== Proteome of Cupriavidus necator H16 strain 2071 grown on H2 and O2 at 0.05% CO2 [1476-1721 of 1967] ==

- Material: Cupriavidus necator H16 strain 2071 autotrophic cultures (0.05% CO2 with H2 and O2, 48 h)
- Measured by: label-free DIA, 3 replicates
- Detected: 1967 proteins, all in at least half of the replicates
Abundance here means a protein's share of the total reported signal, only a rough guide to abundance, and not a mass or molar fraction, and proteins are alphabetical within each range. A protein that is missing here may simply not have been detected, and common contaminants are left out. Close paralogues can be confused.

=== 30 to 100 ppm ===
symbol,description
abmB,Putative beta-hydroxyacyl-CoA dehydrogenase
aroQ1,3-dehydroquinate dehydratase
asmA,Uncharacterized protein involved in outer membrane biogenesis
bfr1,Bacterioferritin
bioF,8-amino-7-oxononanoate synthase
btuR,Corrinoid adenosyltransferase
cdo,Cysteine dioxygenase type I
copP2,Putative copper uptake P-type ATPase
corB,Putative Mg2+ and Co2+ transporter
cysE,Serine O-acetyltransferase
dapF,Diaminopimelate epimerase
dppA2,"ABC-type transporter, periplasmic component: PepT family"
dut,Deoxyuridine 5'-triphosphate nucleotidohydrolase
fbaB,Fructose-bisphosphate aldolase
fdoI,Formate dehydrogenase gamma subunit
glnD,Bifunctional uridylyltransferase/uridylyl-removing enzyme
gntK,Gluconokinase
gph,Phosphoglycolate phosphatase
H16_A0058,DUF72 domain-containing protein
H16_A0125,Allophanate hydrolase subunit 2
H16_A0257,Class I SAM-dependent methyltransferase
H16_A0384,Phosphotransferase system mannitol/fructose-specific IIA domain protein (Ntr-type)
H16_A0407,Hypothetical membrane associated protein
H16_A0449,Thiopurine S-methyltransferase (TPMT)
H16_A0474,"ABC-type transporter, permease component: PAAT family"
H16_A0540,"Putative MFS transporter, MHS family"
H16_A0555,Zinc metalloprotease
H16_A0763,Replication-associated recombination protein A
H16_A0809,"Deacetylase, histone deacetylase family"
H16_A0902,Glycosyltransferase involved in cell wall biogenesis
H16_A0950,Serine/threonine protein phosphatase
H16_A0979,Pilus assembly protein
H16_A1103,Glutathione S-transferase
H16_A1202,"Zn-dependent membrane-bound protease, M50 family"
H16_A1315,Putative acyltransferase
H16_A1390,Fe-S oxidoreductase
H16_A1407,DUF2384 domain-containing protein
H16_A1410,Enoyl-CoA hydratase
H16_A1417,"ABC-type transporter, ATPase component: HAAT family"
H16_A1576,Ergothioneine biosynthesis protein EgtB
H16_A1591,"Membrane-bound alcohol dehydrogenase,cytochromec subunit"
H16_A1691,Predicted oxidoreductas (Related to aryl-alcoholdehydrogenases)
H16_A1883,Probable extra-cytoplasmic solute receptor
H16_A1888,Short chain dehydrogenase
H16_A2104,"ABC-type transporter, duplicated ATPase domains:Drug RA1 family"
H16_A2121,DUF1857 family protein
H16_A2157,DUF5666 domain-containing protein
H16_A2336,Rhodanese-related sulfurtransferase
H16_A2404,Predicted esterase of the alpha-beta hydrolase superfamily
H16_A2597,Probable extra-cytoplasmic solute receptor
H16_A2602,"ABC-type transporter, ATPase component: LOSE family"
H16_A2633,"Transcriptional regulator, GntR-family"
H16_A2763,Tautomerase
H16_A2782,Predicted flavin-nucleotide-binding protein related to pyridoxine 5'-phosphate oxidase
H16_A2794,Acyl-CoA synthetase (AMP-forming)/AMP-acid ligase II
H16_A2897,Glycosyltransferase
H16_A2955,Gramicidin S biosynthesis grsT protein
H16_A2973,ATPase
H16_A3001,"Transcriptional regulator, LysR-family"
H16_A3083,Deoxynucleoside kinase
H16_A3102,Glutathione peroxidase
H16_A3151,Barstar domain-containing protein
H16_A3294,"ABC-type transporter, ATPase component: PepT family"
H16_A3351,Long-chain-fatty-acid-CoA ligase
H16_A3358,Carbohydrate-binding family V/XII
H16_A3486,Putative dehydrogenase/oxygenase subunit (Flavoprotein)
H16_A3526,"Transcriptional regulator, TetR/AcrR-family"
H16_A3563,"5'-Nucleotidase/2',3'-cyclic phosphodiesterase or related esterase"
H16_A3594,Enoyl-CoA hydratase
H16_A3626,Gly-zipper_YMGG domain-containing protein
H16_A3634,Esterase/lipase
H16_B0002,"Cold-shock protein, DNA-binding"
H16_B0060,Conserved hypothetical membrane protein
H16_B0141,"Coenzyme F420-dependent N5,N10-methylene tetrahydromethanopterin reductase"
H16_B0222,Transcriptional regulator
H16_B0412,"Transcriptional regulator, IclR-family"
H16_B0559,"Transcriptional regulator, MarR-family"
H16_B0584,Conserved hypothetical periplasmic protein
H16_B0585,CsbD domain-containing protein
H16_B0781,Transcriptional regulator
H16_B0820,NAD dependent epimerase/dehydratase
H16_B1086,"Response regulator, NarL-family"
H16_B1091,UPF0502 protein H16_B1091
H16_B1227,17kDa_Anti_2 domain-containing protein
H16_B1236,Acyl-CoA hydrolase
H16_B1492,zf-TFIIB domain-containing protein
H16_B1545,Zn-dependent hydrolase or glyoxylase
H16_B1549,Uncharacterized protein
H16_B1558,Maltokinase
H16_B1968,BLUF domain-containing protein
H16_B2032,ATPase involved in chromosome partitioning
H16_B2170,Predicted Fe-S oxidoreductase
H16_B2179,Tetratricopeptide repeat protein 38
H16_B2340,BON domain-containing protein
H16_B2356,Predicted periplasmic or secreted lipoprotein
H16_B2457,Possibly glyoxylate utilization
H16_B2534,3-Hydroxybutyryl-CoA dehydratase
hemC,Porphobilinogen deaminase
hemN,Oxygen-independent coproporphyrinogen III oxidase
hisJ,"ABC-type transporter, periplasmic component: PAAT family"
hpaI1,"2,4-dihydroxyhept-2-ene-1,7-dioic acid aldolase"
hutU1,Urocanate hydratase
infA2,Translation initiation factor IF-1 2
kup1,Probable potassium transport system protein Kup 1
ldhA,Dehydrogenase related to lactate dehydrogenases
livM2,"ABC-type transporter, permease component: HAAT family"
lytT,Response regulator containing a LytTR DNA-binding domain
mraZ,Transcriptional regulator MraZ
nosR,Putative transcription regulator
nrdB,Ribonucleoside-diphosphate reductase subunit beta
nrdR,Transcriptional repressor NrdR
ntrC,DNA-binding transcriptional regulator NtrC
nudJ,Phosphatase NudJ
oxyR,Oxidative stress-inducible genes activator
parA,Putative partitioning protein
parB4,Chromosome partitioning protein ParB
PHG066,NifU domain-containing protein
PHG172,Type II toxin-antitoxin system RelE/ParE family toxin
PHG180,H-NS-like protein
pldB,Lysophospholipase
pth,Peptidyl-tRNA hydrolase
rimM,Ribosome maturation factor RimM
sco1,"Cytochrome oxidase assembly protein, Sco1/SenC family"
selU,tRNA 2-selenouridine synthase
smpB,SsrA-binding protein
soxY,Sulfur oxidation protein (SoxY)
spoT1,GTP pyrophosphokinase
tadB2,Flp pilus assembly protein TadB
trpG,Anthranilate synthase component II
tsaD,tRNA N6-adenosine threonylcarbamoyltransferase
ugpQ,Glycerophosphoryl diester phosphodiesterase
uvrC,UvrABC system protein C
xdhB1,"Xanthine dehydrogenase, subunit B"
yaeQ,YaeQ-like protein

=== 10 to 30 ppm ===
gene_name,protein_name
addB,Two domain protein: Inactivated superfamily I helicase and RecB family exonuclease
apt,Adenine phosphoribosyltransferase
cbiP,Cobyric acid synthase
coaE,Dephospho-CoA kinase
codA,Cytosine deaminase
copD,"Copper resistance protein D, transmembrane component"
corC,Putative Mg2+ and Co2+ transporter
cyaY,Iron-sulfur cluster assembly protein CyaY
cysH,Adenosine 5'-phosphosulfate reductase
dadA2,D-amino acid dehydrogenase
frcA,"ABC-type transporter, ATPase component: CUT2 family, fructose specific"
frcR,"Transcriptional regulator, NagC-family"
gltS2,Histidine kinase
grcC,Trans-hexaprenyltranstransferase
H16_A0079,Probable extra-cytoplasmic solute receptor
H16_A0173,2-hydroxychromene-2-carboxylate isomerase
H16_A0226,PPK2 domain-containing protein
H16_A0380,ATP-dependent protease
H16_A0505,Uncharacterized protein
H16_A0564,"Transcriptional regulator, LuxR-family"
H16_A0586,"Response regulator, OmpR-family"
H16_A0702,ArsR family transcriptional regulator
H16_A0882,Transposase
H16_A0927,"Transcriptional regulator, TetR/AcrR-family"
H16_A0943,"ABC-type transporter, ATPase component: QAT family"
H16_A1069,Acyl dehydratase
H16_A1106,UPF0246 protein H16_A1106
H16_A1121,Cytochrome c553
H16_A1149,"Transcriptional regulator, TetR/AcrR-family"
H16_A1155,Protein-tyrosine-phosphatase
H16_A1170,"Putative peptidase, M23B subfamily"
H16_A1173,"ABC-type transporter, permease component: LPT family"
H16_A1181,Alpha-E domain-containing protein
H16_A1190,Uncharacterized protein
H16_A1248,"Predicted signal transduction protein containingCHASE, PAS, GGDEF and EAL domains"
H16_A1269,RNA-binding protein
H16_A1299,"Transcriptional regulator, IclR-family"
H16_A1435,Purine nucleoside phosphorylase
H16_A1500,Acyl-CoA thioesterase
H16_A1501,"ABC-type transporter, ATPase component: LPT family"
H16_A1564,Predicted acyltransferase
H16_A1582,DNA segregation ATPase FtsK/SpoIIIE related protein
H16_A1616,Acetyl-coenzyme A synthetase
H16_A1690,"Transcriptional regulator, LysR-family"
H16_A2268,Uncharacterized conserved protein
H16_A2331,Hydrolase (HAD superfamily)
H16_A2337,Putative competence-damage protein
H16_A2341,Cytochrome d1 heme domain
H16_A2556,DUF4845 domain-containing protein
H16_A2715,"Transcriptional regulator, LysR-family"
H16_A2739,Dienelactone hydrolase or related enzyme
H16_A2810,Peptidase M29
H16_A2822,DUF3318 domain-containing protein
H16_A2915,Putative pre-16S rRNA nuclease
H16_A2956,Translocation and assembly module subunit TamA
H16_A2957,DUF3460 family protein
H16_A2958,Segregation and condensation protein A
H16_A2974,Cell division protein ZapA
H16_A3032,Peptidyl-prolyl cis-trans isomerase
H16_A3044,Histidine kinase
H16_A3050,"Putative glyoxalase (Bleomycin resistance protein), dioxygenase superfamily"
H16_A3054,"Cold shock protein, DNA-binding"
H16_A3093,Acetyltransferase
H16_A3133,Predicted N6-adenine-specific DNA methylase
H16_A3166,Predicted esterase
H16_A3186,"Aldehyde reductase, related to diketogulonate reductase"
H16_A3237,Response regulator containing sigma54 activator and Fis-type DNA-binding domains
H16_A3308,"ABC-type transporter, ATPase component: PAAT family"
H16_A3550,CENP-V/GFA domain-containing protein
H16_B0686,"Transcriptional regulator, LysR-family"
H16_B0931,DUF1579 domain-containing protein
H16_B0941,NAD-dependent beta-hydroxyacid dehydrogenase
H16_B0976,Activator of osmoprotectant transporter
H16_B1095,Nuclear transport factor 2 family protein
H16_B1117,Phospholipid-binding protein
H16_B1155,Phospholipase/Carboxylesterase
H16_B1209,N-Acyl-D-Amino Acid Deacylase
H16_B1267,Predicted dioxygenase of extradiol dioxygenase family
H16_B1509,Probable extra-cytoplasmic solute receptor
H16_B1580,HTH-type transcriptional regulator MetR
H16_B1660,Acyl carrier protein
H16_B1710,Pas/Pac domain containing protein
H16_B1722,Transcriptional regulator
H16_B2042,Uncharacterized protein
H16_B2087,"Response regulator, NarL-family"
H16_B2180,Uncharacterized protein
H16_B2249,MoaD/ThiS family protein
H16_B2352,DNA ligase (ATP)
H16_B2470,Putative alcohol dehydrogenase class III
H16_B2479,"Transcriptional regulator, GntR-family"
helZ2,"Putative helicase, superfamily II"
hemF,Oxygen-dependent coproporphyrinogen-III oxidase
hrcA,Heat-inducible transcription repressor HrcA
iscR,Transcriptional regulator of iron sulfur clusterassembly (IscR)
kfrA1,Putative KfrA protein
mscS5,Small-conductance mechanosensitive channel
mutM,Formamidopyrimidine-DNA glycosylase
nagM1,Putative NagM-like protein
paaC1,Phenylacetic acid degradation protein C
pcm2,Protein-L-isoaspartate O-methyltransferase 2
pct,Acetate CoA-transferase YdiF
phnB2,3-dmu-9_3-mt domain-containing protein
pilJ,Type IV pilus transmembrane protein PilJ
pilL2,Histidine kinase
rfaF1,ADP-heptose:LPS heptosyltransferase I
rnfB,"Predicted NADH:ubiquinone oxidoreductase,subunit RnfB"
sB,SB-like family cytochrome c maturation protein
sixA,Phosphohistidine phosphatase
tgt,Queuine tRNA-ribosyltransferase
ttg2,ABC-type transporter involved in resistance to organic solvents
ubiK,Ubiquinone biosynthesis accessory factor UbiK
ubiX1,Flavin prenyltransferase UbiX